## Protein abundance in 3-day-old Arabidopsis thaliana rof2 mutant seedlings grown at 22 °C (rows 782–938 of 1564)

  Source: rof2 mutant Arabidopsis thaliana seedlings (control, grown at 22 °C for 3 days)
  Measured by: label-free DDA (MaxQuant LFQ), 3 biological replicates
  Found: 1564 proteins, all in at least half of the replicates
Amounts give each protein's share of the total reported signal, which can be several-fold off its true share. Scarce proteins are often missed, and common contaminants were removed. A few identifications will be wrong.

  PBE1 Proteasome subunit beta type-5-A; 0.017%
  NAD7 NADH dehydrogenase [ubiquinone] iron-sulfur protein 2; 0.017%
  At3g11930 Adenine nucleotide alpha hydrolases-like superfamily protein; 0.017%
  AXS2 UDP-D-apiose/UDP-D-xylose synthase 2; 0.017%
  ACR11 ACT domain-containing protein ACR11; 0.017%
  At4g30010 AT4g30010/F6G3_40; 0.017%
  F26K24.7 F26K24.7 protein; 0.017%
  EIF2B Eukaryotic translation initiation factor 2 subunit beta; 0.017%
  GRXS16 Bifunctional monothiol glutaredoxin-S16, chloroplastic; 0.017%
  CSP41A Chloroplast stem-loop binding protein of 41 kDa a, chloroplastic; 0.017%
  PNP1 Polyribonucleotide nucleotidyltransferase 1, chloroplastic; 0.017%
  PAP6 Plastid-lipid-associated protein 6, chloroplastic; 0.017%
  ATP1 Probable pterin-4-alpha-carbinolamine dehydratase, chloroplastic; 0.017%
  PFP-ALPHA1 Pyrophosphate--fructose 6-phosphate 1-phosphotransferase subunit alpha 1; 0.017%
  OVA6 Proline--tRNA ligase, chloroplastic/mitochondrial; 0.016%
  RPN7 26S proteasome non-ATPase regulatory subunit 6 homolog; 0.016%
  NOP5-2 Probable nucleolar protein 5-2; 0.016%
  At3g62530 ARM repeat superfamily protein; 0.016%
  DHAR3 Glutathione S-transferase DHAR3, chloroplastic; 0.016%
  FLA1 Fasciclin-like arabinogalactan protein 1; 0.016%
  RPS3B Small ribosomal subunit protein uS3y; 0.016%
  ACT3/ACT1 Actin-3; 0.016%
  PER71 Peroxidase 71; 0.016%
  At3g15360 Thioredoxin M4, chloroplastic; 0.016%, detected in 2 of 3
  RH11 DEAD-box ATP-dependent RNA helicase 11; 0.016%
  AIM1 Peroxisomal fatty acid beta-oxidation multifunctional protein AIM1; 0.016%
  At1g66430 Probable fructokinase-6, chloroplastic; 0.016%
  RBP45B Polyadenylate-binding protein RBP45B; 0.016%
  CLMP1 Protein CLMP1; 0.016%
  PGD2 6-phosphogluconate dehydrogenase, decarboxylating 2; 0.016%
  PDIL1-4 Protein disulfide isomerase-like 1-4; 0.016%
  Q8LFH1 Aldose 1-epimerase; 0.016%
  NUCL1 Nucleolin 1; 0.016%
  IBI1 Aspartate--tRNA ligase 2, cytoplasmic; 0.016%
  CLPR2 ATP-dependent Clp protease proteolytic subunit-related protein 2, chloroplastic; 0.016%
  HISN8 Histidinol dehydrogenase, chloroplastic; 0.016%
  At5g12950 Proline-tRNA ligase (DUF1680); 0.016%
  TUBA3/TUBA5 Tubulin alpha-3 chain; 0.016%
  MSD2 Superoxide dismutase [Mn] 2, mitochondrial; 0.016%
  accD Acetyl-coenzyme A carboxylase carboxyl transferase subunit beta, chloroplastic; 0.016%
  CP33C RNA-binding (RRM/RBD/RNP motifs) family protein; 0.016%
  SKS4 At4g22010; 0.016%
  UCR1-1/UCR1-2 Cytochrome b-c1 complex subunit Rieske-1, mitochondrial; 0.016%
  TIC62 Protein TIC 62, chloroplastic; 0.016%, detected in 2 of 3
  F4JY76 Eukaryotic translation initiation factor 3 subunit L; 0.016%
  At3g13860 Chaperonin CPN60-like 2, mitochondrial; 0.016%
  CML27 Probable calcium-binding protein CML27; 0.016%
  GDI1 Guanosine nucleotide diphosphate dissociation inhibitor 1; 0.016%
  GLT1 Glutamate synthase 1 [NADH], chloroplastic; 0.016%
  ALDH2C4 Aldehyde dehydrogenase family 2 member C4; 0.016%
  At5g38660/MBB18_21 Uncharacterized protein At5g38660/MBB18_21; 0.016%
  TUBB8 Tubulin beta-8 chain; 0.016%
  RPS2B/RPS2A Small ribosomal subunit protein uS5y/uS5u/uS5v; 0.015%
  HSP90-2 Heat shock protein 90-2; 0.015%
  At4g38220 Aminoacylase-1; 0.015%
  At2g31390 Probable fructokinase-1; 0.015%
  CCT5 T-complex protein 1 subunit epsilon; 0.015%
  ATTI2 Defensin-like protein 193; 0.015%, detected in 2 of 3
  RPN11 26S proteasome non-ATPase regulatory subunit 14 homolog; 0.015%
  GLPK Glycerol kinase; 0.015%
  PAP2 Probable plastid-lipid-associated protein 2, chloroplastic; 0.015%
  At5g01300 PEBP (Phosphatidylethanolamine-binding protein) family protein; 0.015%
  LIL3.1 Light-harvesting complex-like protein 3 isotype 1, chloroplastic; 0.015%
  VHA-B2 V-type proton ATPase subunit B2; 0.015%
  At2g30930 Expressed protein; 0.015%
  At3g26720 Alpha-mannosidase At3g26720; 0.015%
  PURA Adenylosuccinate synthetase, chloroplastic; 0.015%
  At3g17020 AT3g17020/K14A17_14; 0.015%
  GAMMACA2 Gamma carbonic anhydrase 2, mitochondrial; 0.015%
  SAP2 Eukaryotic aspartyl protease family protein; 0.015%
  RABB1C Ras-related protein RABB1c; 0.015%
  RPT4B 26S proteasome regulatory subunit S10B homolog B; 0.015%
  TIF3H1 Eukaryotic translation initiation factor 3 subunit H; 0.015%
  At4g28440 Uncharacterized protein At4g28440; 0.015%
  PIP2-2 Aquaporin PIP2-2; 0.015%
  Q8LGC3 Putative disease resistance protein; 0.015%
  At5g05010 Coatomer subunit delta; 0.015%
  LIL3.2 Light-harvesting complex-like protein 3 isotype 2, chloroplastic; 0.015%
  BFRUCT3 Acid beta-fructofuranosidase 3, vacuolar; 0.015%
  MSRB2 Peptide methionine sulfoxide reductase B2, chloroplastic; 0.015%
  PARP3 Protein ADP-ribosyltransferase PARP3; 0.015%
  RPL31B/RPL31A/RPL31C Large ribosomal subunit protein eL31y; 0.015%, detected in 2 of 3
  GLDP2 Glycine dehydrogenase (decarboxylating) 2, mitochondrial; 0.015%
  At3g15260 Probable protein phosphatase 2C 39; 0.015%
  At3g08943 ARM repeat superfamily protein; 0.015%
  CLPR1 ATP-dependent Clp protease proteolytic subunit-related protein 1, chloroplastic; 0.015%, detected in 2 of 3
  At2g40660 Nucleic acid-binding, OB-fold-like protein; 0.014%
  GRXC1 Glutaredoxin-C1; 0.014%, detected in 2 of 3
  APT1 Adenine phosphoribosyltransferase 1, chloroplastic; 0.014%
  RPL22C Large ribosomal subunit protein eL22y; 0.014%, detected in 2 of 3
  RPS23A/RPS23B Small ribosomal subunit protein uS12z; 0.014%
  LTPG1 Non-specific lipid transfer protein GPI-anchored 1; 0.014%, detected in 2 of 3
  At2g44920 Thylakoid lumenal 15 kDa protein 1, chloroplastic; 0.014%
  PFP-BETA1 Pyrophosphate--fructose 6-phosphate 1-phosphotransferase subunit beta 1; 0.014%
  F27K7.11 3-phosphoshikimate 1-carboxyvinyltransferase; 0.014%
  NOP56 Nucleolar protein 56; 0.014%
  PLSP1 Chloroplast processing peptidase; 0.014%
  KAB1 Probable voltage-gated potassium channel subunit beta; 0.014%
  At5g14450 GDSL esterase/lipase At5g14450; 0.014%
  GLYK D-glycerate 3-kinase, chloroplastic; 0.014%
  RABG3F/RABG3E Ras-related protein RABG3f; 0.014%
  RHM1 Trifunctional UDP-glucose 4,6-dehydratase/UDP-4-keto-6-deoxy-D-glucose 3,5-epimerase/UDP-4-keto-L-rhamnose-reductase RHM1; 0.014%
  PBG1 Proteasome subunit beta type-4; 0.014%
  MP3 Probable steroid-binding protein 3; 0.014%
  CATHB3 Cathepsin B-like protease 3; 0.014%
  MPH1 Protein MAINTENANCE OF PSII UNDER HIGH LIGHT 1; 0.014%
  HSBP Heat shock factor-binding protein; 0.014%
  OSCA3.1 Hyperosmolality-gated Ca2+ permeable channel 3.1; 0.014%
  CYP19-3 Peptidyl-prolyl cis-trans isomerase CYP19-3; 0.014%
  IAR4 Pyruvate dehydrogenase E1 component subunit alpha-2, mitochondrial; 0.014%
  AHA1 ATPase 1, plasma membrane-type; 0.014%
  OST48 Dolichyl-diphosphooligosaccharide--protein glycosyltransferase 48 kDa subunit; 0.014%
  Mge2 GrpE protein homolog 2, mitochondrial; 0.014%
  IDH5 Isocitrate dehydrogenase [NAD] catalytic subunit 5, mitochondrial; 0.014%
  MCCA Methylcrotonoyl-CoA carboxylase subunit alpha, mitochondrial; 0.014%
  PAP26 Bifunctional purple acid phosphatase 26; 0.014%
  MEE59 AT4g37300/C7A10_60; 0.013%
  REC2 Protein REDUCED CHLOROPLAST COVERAGE 2; 0.013%
  TWN2 Valine--tRNA ligase, mitochondrial 1; 0.013%
  PIN1 Peptidyl-prolyl cis-trans isomerase Pin1; 0.013%
  CYS6 Cysteine proteinase inhibitor 6; 0.013%
  FIP AT5g02160; 0.013%
  PTAC17 At1g80480; 0.013%
  RNJ Ribonuclease J; 0.013%
  DRP1A Phragmoplastin DRP1A; 0.013%
  PER44 Peroxidase 44; 0.013%
  PPI1 Proton pump-interactor 1; 0.013%
  FAB2 Stearoyl-[acyl-carrier-protein] 9-desaturase 7, chloroplastic; 0.013%
  At2g32520 Alpha/beta-Hydrolases superfamily protein; 0.013%
  TOC33 Translocase of chloroplast 33, chloroplastic; 0.013%
  AKR4C8 Aldo-keto reductase family 4 member C8; 0.013%
  KTI5 Kunitz trypsin inhibitor 5; 0.013%
  SAFE1 Rubisco methyltransferase family protein; 0.013%
  T22E16.70 2-oxoglutarate dehydrogenase, mitochondrial; 0.013%
  TL17 Thylakoid lumenal 17.4 kDa protein, chloroplastic; 0.013%
  GSH1 Glutamate--cysteine ligase, chloroplastic; 0.013%
  FTSZ1 Cell division protein FtsZ homolog 1, chloroplastic; 0.013%
  At5g10160 3-hydroxyacyl-[acyl-carrier-protein] dehydratase; 0.013%
  At4g09670 Uncharacterized oxidoreductase At4g09670; 0.013%
  NRP1/NRP2 NAP1-related protein 1; 0.013%
  CLPT1 ATP-dependent Clp protease ATP-binding subunit CLPT1, chloroplastic; 0.013%
  FSD2 Superoxide dismutase [Fe] 2, chloroplastic; 0.013%
  F28N24.20 Putative cysteine proteinase; 0.013%
  ACLA-3 ATP-citrate synthase alpha chain protein 3; 0.013%
  VLN2 Villin-2; 0.013%
  RPP3B Large ribosomal subunit protein P3y; 0.013%
  P67 Pentatricopeptide repeat-containing protein At4g16390, chloroplastic; 0.013%
  PER45 Peroxidase 45; 0.013%
  CP12-1 Calvin cycle protein CP12-1, chloroplastic; 0.013%, detected in 2 of 3
  ASD1 Alpha-L-arabinofuranosidase 1; 0.013%
  At5g55070 Dihydrolipoyllysine-residue succinyltransferase component of 2-oxoglutarate dehydrogenase complex 1, mitochondrial; 0.013%
  STR1 Thiosulfate/3-mercaptopyruvate sulfurtransferase 1, mitochondrial; 0.013%
  F28N24.2 Uncharacterized protein F28N24.2; 0.013%, detected in 2 of 3
  PAE11 Pectin acetylesterase 11; 0.013%
  PGD1 6-phosphogluconate dehydrogenase, decarboxylating 1, chloroplastic; 0.013%
  TOM40-1 Mitochondrial import receptor subunit TOM40-1; 0.013%
  At2g22230 3-hydroxyacyl-[acyl-carrier-protein] dehydratase; 0.012%